Title: Mief2 Mitochondrial dynamics protein MID49 in Mus musculus

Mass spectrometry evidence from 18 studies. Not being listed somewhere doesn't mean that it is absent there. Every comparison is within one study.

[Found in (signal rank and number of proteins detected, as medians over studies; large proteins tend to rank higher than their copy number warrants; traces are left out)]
  gastrocnemius muscle	no. 2200 of 4700 (2 studies, 1800 to 2500)
  tibialis anterior muscle	no. 1700 of 2800 (1 study)
  soleus muscle	no. 2400 of 5000 (3 studies, 2400 to 2600)
  cardiomyocytes	no. 3000 of 5500 (1 study)
  heart	no. 3000 of 5200 (6 studies, 2300 to 3600)
  left ventricle	no. 3000 of 4800 (2 studies, 2800 to 3100)
  right ventricle	no. 3100 of 4900 (2 studies, 3100 to 3200)
  left atrium	no. 3500 of 5500 (1 study)
  right atrium	no. 3800 of 5500 (1 study)
  kidney	no. 4400 of 6800 (1 study)

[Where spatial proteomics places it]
  mitochondrion	liver

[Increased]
  wild-type C. rodentium-attached cells (6 dpi) vs uninfected [EpCAM+ colonic epithelial cells sorted from distal colon of C57BL/6 mice]: 1.5x (n=3)
  CRM12 C. rodentium-attached cells (6 dpi) vs uninfected [EpCAM+ colonic epithelial cells sorted from distal colon of C57BL/6 mice]: 1.7x (n=3)

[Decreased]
  Pkp2 conditional knockout vs control [right ventricle of mice]: 1.7x (n=5)